GAB1, GRB2-associated-binding protein 1, Homo sapiens [Q13480] (entries 1 to 139 of 278)

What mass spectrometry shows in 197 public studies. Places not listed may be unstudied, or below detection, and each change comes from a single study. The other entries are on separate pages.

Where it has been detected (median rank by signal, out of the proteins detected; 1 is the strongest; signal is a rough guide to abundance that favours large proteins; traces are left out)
  medulloblastoma  rank 860 of 7200 (1 study)
  iPSC-derived retinal pigment epithelium  rank 1100 of 7600 (1 study)
  NALM-6 cells  rank 2000 of 8100 (1 study)
  pancreatic stroma  rank 1900 of 5300 (1 study)
  colon submucosa/wall  rank 1400 of 3000 (1 study)
  retinal pigment epithelium  rank 2200 of 7100 (1 study)
  JeKo-1 cells  rank 2100 of 5500 (1 study)
  NCI-H929 cells  rank 2600 of 8500 (1 study)
  white matter  rank 2400 of 6900 (1 study)
  glioblastoma tumor  rank 1700 of 3100 (1 study)
  NB1 cells  rank 2500 of 6700 (1 study)
  exocrine pancreas parenchyma  rank 2400 of 5900 (1 study)
  cardiac organoids  rank 2200 of 5200 (2 studies, 1900 to 2500)
  heart left ventricle  rank 2600 of 6800 (2 studies, 1100 to 4000)
  RS4;11 cells  rank 2400 of 5800 (1 study)
  iPSC-derived astrocytes (Homo sapiens with JC polyomavirus)  rank 2800 of 7600 (1 study)
  high-grade glioma  rank 1600 of 2300 (1 study)
  fibroblasts  rank 2800 of 7300 (1 study)
  fibroblasts (Homo sapiens with Murine respirovirus)  rank 2800 of 7300 (1 study)
  motor cortex  rank 1900 of 3000 (1 study)
  iPSC-derived neuronal cells  rank 2900 of 7600 (1 study)
  UPMM3 cells  rank 2000 of 3200 (1 study)
  GSC456 glioblastoma stem cells  rank 2900 of 7000 (1 study)
  Ramos cells  rank 2900 of 6700 (2 studies, 1700 to 4200)
  MM.1S cells  rank 3000 of 6900 (4 studies, 3000 to 3600)
  LGG275 astrocytoma cells  rank 2700 of 5300 (1 study)
  naive pluripotent stem cells  rank 2400 of 4300 (1 study)
  perirhinal cortex  rank 2600 of 4900 (1 study)
  Caco-2 cells  rank 3100 of 6800 (3 studies, 1400 to 3900)
  iPSC-derived neural cells  rank 3500 of 8300 (1 study)
  MEL202 R625G-DEG cells  rank 3400 of 7900 (1 study)
  trophoblast stem cells  rank 2600 of 4400 (1 study)
  BeWo b30 cells  rank 2500 of 4000 (1 study)
  NCI-H1568 cells  rank 3400 of 7200 (1 study)
  cerebral organoids  rank 3400 of 6800 (3 studies, 3400 to 4200)
  BT-20 cells  rank 3800 of 8100 (1 study)
  temporal cortex  rank 3100 of 5300 (1 study)
  colon organoids  rank 3500 of 6800 (1 study)
  JJN-3 cells  rank 3900 of 8400 (1 study)
  hippocampus  rank 2800 of 4200 (3 studies, 2700 to 3300)
  Caco-2 cells (Homo sapiens with Severe acute respiratory syndrome coronavirus 2)  rank 3400 of 6300 (2 studies, 2900 to 4000)
  entorhinal cortex  rank 3000 of 4800 (1 study)
  occipital artery  rank 2800 of 4200 (1 study)
  midbrain organoids  rank 3400 of 6300 (1 study)
  trophectoderm-like cells  rank 4100 of 8600 (1 study)
  HepG2 cells  rank 4000 of 7900 (4 studies, 3000 to 5400)
  K562 cells  rank 3400 of 5600 (3 studies, 2900 to 4100)
  placenta barrier model  rank 3900 of 7000 (1 study)
  bone marrow plasma cells  rank 3600 of 5900 (1 study)
  bronchial epithelial cells (Homo sapiens with Severe acute respiratory syndrome coronavirus 2)  rank 3400 of 5400 (1 study)
  substantia nigra  rank 3500 of 5200 (1 study)
  lentoid bodies  rank 4500 of 8700 (1 study)
  HEK293 cells  rank 4300 of 8000 (8 studies, middle half 4100 to 5100)
  tumor  rank 3800 of 6200 (1 study)
  telencephalic organoids  rank 3700 of 5900 (1 study)
  bronchial epithelial cells (Homo sapiens with Severe acute respiratory syndrome-related coronavirus)  rank 3600 of 5400 (1 study)
  brain  rank 3700 of 5700 (2 studies, 3200 to 4200)
  293T cells  rank 4300 of 7600 (1 study)
  293T cells (Homo sapiens with Severe acute respiratory syndrome coronavirus 2)  rank 4300 of 7600 (1 study)
  colorectal tumor  rank 5000 of 10000 (1 study)
  SEM cells  rank 4500 of 8100 (1 study)
  iPSC-derived cardiac cells  rank 4100 of 6800 (1 study)
  induced pluripotent stem cells  rank 4900 of 9600 (3 studies, 4300 to 5400)
  kidney tubular epithelial cells  rank 4800 of 9200 (1 study)
  hESC-derived organoids  rank 4300 of 7200 (1 study)
  MCF-7 cells  rank 4100 of 6400 (4 studies, 2100 to 5000)
  SK-N-BE(2) cells  rank 4400 of 7600 (1 study)
  interventricular septum  rank 3800 of 5400 (1 study)
  Huh7 cells  rank 5100 of 9800 (3 studies, 4500 to 5800)
  differentiated neural progenitor cells  rank 3900 of 5900 (1 study)
  iPSC-derived cardiomyocytes  rank 4100 of 6300 (4 studies, 1500 to 6400)
  embryoid bodies  rank 5100 of 9500 (1 study)
  Huh7 cells (Homo sapiens with Severe acute respiratory syndrome coronavirus 2)  rank 4500 of 7600 (1 study)
  intestinal organoid monolayers (Homo sapiens with microbial community)  rank 4200 of 6300 (1 study)
  MDA-MB-231 cells  rank 4700 of 7900 (2 studies, 4100 to 5300)
  OCI-Ly1 cells  rank 4700 of 7900 (1 study)
  MCF10A cells  rank 4800 of 8400 (2 studies, 3400 to 6300)
  KBM-7 cells  rank 4600 of 7500 (1 study)
  jejunal mucosa  rank 4300 of 6400 (1 study)
  HEK293T cells  rank 4700 of 7800 (8 studies, middle half 4100 to 5500)
  ARPE-19 cells  rank 4900 of 8300 (1 study)
  A-498 cells  rank 4700 of 7400 (1 study)
  Calu-3 cells (Homo sapiens with Severe acute respiratory syndrome coronavirus 2)  rank 4700 of 7400 (1 study)
  MCF7 and T47D cells  rank 4700 of 7400 (1 study)
  Flp-In T-REx 293 cells  rank 5000 of 8300 (1 study)
  Calu-3 cells  rank 4700 of 7400 (1 study)
  synovial membrane  rank 4600 of 7000 (1 study)
  valve interstitial cells  rank 4900 of 7600 (1 study)
  mesangial cells  rank 4700 of 6800 (1 study)
  prostate cancer cells  rank 5600 of 9600 (1 study)
  cancer cell lines  rank 4800 of 7300 (1 study)
  HAP1 cells  rank 5000 of 7900 (4 studies, 4400 to 5800)
  SaOS-2 cells  rank 4800 of 7000 (1 study)
  induced neurons  rank 5400 of 8700 (2 studies, 5000 to 5700)
  Ewing sarcoma cells  rank 4900 of 7300 (1 study)
  SH-SY5Y cells  rank 5400 of 8700 (7 studies, 3600 to 6700)
  BT-549 cells  rank 5200 of 7500 (1 study)
  LS1034 cells  rank 5400 of 7900 (1 study)
  glioblastoma  rank 5500 of 8300 (2 studies, 4000 to 7100)
  embryonic stem cells  rank 5900 of 9300 (2 studies, 5600 to 6100)
  mammary xenograft tumor (Homo sapiens with Mus musculus)  rank 5500 of 8100 (1 study)
  foreskin fibroblasts  rank 5800 of 8800 (1 study)
  MDA-MB-468 cells  rank 6400 of 11000 (1 study)
  Mast97 cells  rank 5900 of 8700 (1 study)
  Merkel cell carcinoma xenograft tumor (Homo sapiens with Mus musculus)  rank 7300 of 11000 (1 study)
  SK-MEL-28 cells  rank 7500 of 11000 (1 study)

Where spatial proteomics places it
  cytosol  U2OS cells, HEK293 cells, iNeurons, iPSC-CMs, A549 cells

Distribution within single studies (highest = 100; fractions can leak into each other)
  HCC1937 cells 100, HCC1569 cells 88, HCC70 cells 73, SK-BR-3 cells 71, down to BT-549 cells 44
  BT-20 cells 100, T47D cells 88, HCC1419 cells 69, MDA-MB-157 cells 56, down to SUM149PT cells 40
  MDA-MB-453 cells 100, SUM185PE cells 96, HCC1937 cells 84, HCC1599 cells 64, down to MDA-MB-231 cells 47
  embryoid bodies 100, embryonic stem cells 46, foreskin fibroblasts 36
  RS4;11 cells 100, SET-2 cells 11
  MHH-CALL-4 cells 100, P30-OHKUBO cells 94, LC4-1 cells 90, HAL-01 cells 88, down to MOLT-17 cells 13

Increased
  differentiated cells vs stem cells — differentiated epithelial cells of human colon organoids grown in vitro vs stem cells of human colon organoids grown in vitro — 2.1-fold (n=3)
  cortical organoids (IDMA medium) vs undifferentiated iPSCs — 10-week cortical organoids differentiated from human induced pluripotent stem cells vs human induced pluripotent stem cells (UCLiOO017-A-1 line) — 2.3-fold (n=3)
  covalent PIN1 inhibitor CL71 vs DMSO — cultured human cells — 1.4-fold (n=2)
  14 days of differentiation (PBS) vs undifferentiated — human neural stem cells differentiated in culture for 14 days vs human neural stem cells in culture — 1.9-fold (n=3)
  30 days of differentiation vs undifferentiated stem cells — human neocortex-derived neuroepithelial stem cell cultures — 3.2-fold (n=3)
  60 days of differentiation vs undifferentiated stem cells — human neocortex-derived neuroepithelial stem cell cultures — 2-fold (n=3)
  90 days of differentiation vs undifferentiated stem cells — human neocortex-derived neuroepithelial stem cell cultures — 2.2-fold (n=3)
  120 days of differentiation vs undifferentiated stem cells — human neocortex-derived neuroepithelial stem cell cultures — 3.1-fold (n=2)
  embryoid body differentiation vs undifferentiated stem cells — embryoid bodies differentiated from human H9 embryonic stem cells vs human H9 embryonic stem cells — 1.3-fold (n=3)
  embryoid body differentiation vs undifferentiated stem cells — embryoid bodies differentiated from human HS980 embryonic stem cells vs human HS980 embryonic stem cells — 2.1-fold (n=3)
  IFNγ vs untreated — human HAP1 wild-type cells — 1.5-fold (n=3)
  serum starvation (0.01% FBS, 1 day) vs complete medium — proliferative early-passage human IMR90 lung fibroblasts — 2.4-fold (n=3)
  induced hepatocytes vs iPSCs, both control — induced hepatocytes differentiated from human iPSCs in culture vs human induced pluripotent stem cells — 2.3-fold (n=5)
  day 1 vs day 0 of neuronal differentiation — H9 human embryonic stem cells differentiating into induced neurons by NGN2 induction — 1.3-fold (n=2)
  day 2 vs day 0 of neuronal differentiation — H9 human embryonic stem cells differentiating into induced neurons by NGN2 induction — 1.5-fold (n=2)
  day 4 vs day 0 of neuronal differentiation — H9 human embryonic stem cells differentiating into induced neurons by NGN2 induction — 1.6-fold (n=2)
  day 6 vs day 0 of neuronal differentiation — H9 human embryonic stem cells differentiating into induced neurons by NGN2 induction — 1.6-fold (n=2); this study has 3 more such comparisons
  iPSC 201B7 vs parental dermal fibroblasts — human induced pluripotent stem cells 201B7 vs human dermal fibroblasts HDF1388 in culture — 2-fold (n=3)
  day 17 of differentiation vs day 0 — human induced pluripotent stem cells differentiated into keratinocytes in culture — 3.2-fold (n=5)
  day 10 of neuronal differentiation vs undifferentiated iPSCs — human KOLF2.1J iPSCs differentiated into neurons in culture — 1.6-fold (n=5)
  day 21 of neuronal differentiation vs undifferentiated iPSCs — human KOLF2.1J iPSCs differentiated into neurons in culture — 1.5-fold (n=5)
  day 13 of differentiation vs day 0 iPSCs — human Ff-I01 iPSCs differentiated into hepatocyte-like cells in 2D culture — 1.7-fold (n=3)
  differentiation day 1 (24 h) vs proliferating myoblasts (day -1) — immortalized human KM155C25 skeletal muscle satellite cells — 1.5-fold (n=3)
  differentiation day 2 (48 h) vs proliferating myoblasts (day -1) — immortalized human KM155C25 skeletal muscle satellite cells — 1.5-fold (n=3)
  day 15 of differentiation vs day 0, wild type — human LUHMES cells differentiated towards neurons in culture — 2-fold (n=3)
  long-term estrogen-deprived (LTED) vs parental, both serum-starved and unstimulated — human MCF7 breast cancer cells — 2.9-fold (n=3)